== Somatostatin (Sst) in Mus musculus [P60041] ==

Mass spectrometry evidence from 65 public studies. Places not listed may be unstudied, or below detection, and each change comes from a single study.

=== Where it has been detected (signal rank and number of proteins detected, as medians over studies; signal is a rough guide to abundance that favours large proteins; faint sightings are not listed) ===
- pancreatic islets [no. 80 of 4100 (6 studies, 7 to 540)]
- cerebrospinal fluid [no. 180 of 1100 (3 studies, 78 to 260)]
- colon secretory progenitor cells [no. 240 of 1100 (1 study)]
- hypothalamus [no. 710 of 3900 (5 studies, 11 to 2700)]
- prefrontal cortex [no. 1800 of 6200 (3 studies, 1300 to 4200)]
- hippocampus [no. 1800 of 4400 (14 studies, middle half 1400 to 2000)]
- circle of Willis [no. 1700 of 4000 (1 study)]
- pancreas [no. 1800 of 3700 (2 studies, 25 to 3500)]
- brain [no. 2400 of 6700 (13 studies, middle half 2100 to 3800)]
- stomach [no. 2600 of 8000 (2 studies, 600 to 4600)]
- motor cortex [no. 1400 of 2100 (1 study)]
- striatum [no. 2300 of 4700 (5 studies, 1000 to 4800)]
- cultured hippocampal neurons [no. 2400 of 4400 (1 study)]
- thalamus [no. 3500 of 8800 (1 study)]
- ventral tegmental area [no. 2200 of 3200 (1 study)]
- cerebral cortex [no. 3400 of 7000 (4 studies, 2400 to 4400)]
- forebrain [no. 3000 of 4700 (2 studies, 1200 to 4700)]
- kidney [no. 6700 of 11000 (1 study)]

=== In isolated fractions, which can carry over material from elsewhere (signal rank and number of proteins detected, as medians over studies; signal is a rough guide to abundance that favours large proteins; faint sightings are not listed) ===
- pancreatic islets, culture medium [no. 5 of 110 (1 study)]
- pancreas, peptide fraction (molecular weight cut-off filtrate) [no. 11 of 510 (1 study)]
- brain, peptide fraction (molecular weight cut-off filtrate) [no. 13 of 630 (1 study)]
- pancreatic islets, crinosomes [no. 5 of 40 (1 study)]
- pancreatic islets, dense core granules [no. 7 of 24 (1 study)]
- inferior colliculus, synaptosome-enriched P2 fraction [no. 200 of 4700 (1 study)]

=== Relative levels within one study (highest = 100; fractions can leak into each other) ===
- brain 100, kidney 24, liver 8

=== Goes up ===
- GLP-1RA vs vehicle [hypothalamus of male diet-induced obese C57BL/6J mice]: 1.9× (n=5)

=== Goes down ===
- DSS colitis day 10 vs healthy [decellularized extracellular matrix of colon from mice]: 2× (n=5)
- wild-type C. rodentium-attached cells (6 dpi) vs uninfected [EpCAM+ colonic epithelial cells sorted from distal colon of C57BL/6 mice]: 2.6× (n=3)
- C. rodentium-attached vs non-attached cells, wild-type infection at 6 dpi [EpCAM+ colonic epithelial cells sorted from distal colon of C57BL/6 mice]: 3× (n=3)
- C. rodentium-attached vs non-attached cells, CRM12 infection at 6 dpi [EpCAM+ colonic epithelial cells sorted from distal colon of C57BL/6 mice]: 2× (n=3)

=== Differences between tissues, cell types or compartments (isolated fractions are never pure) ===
- secretory progenitors and deep crypt secretory cells vs stem cells [Mus musculus]: quantified only in SecPDG (n=3)
- hippocampus vs cerebral cortex [Mus musculus]: 1.8× higher (n=16)
- kidney vs brain [Mus musculus]: 4.2× lower (n=2)
- liver vs brain [Mus musculus]: 13× lower (n=2)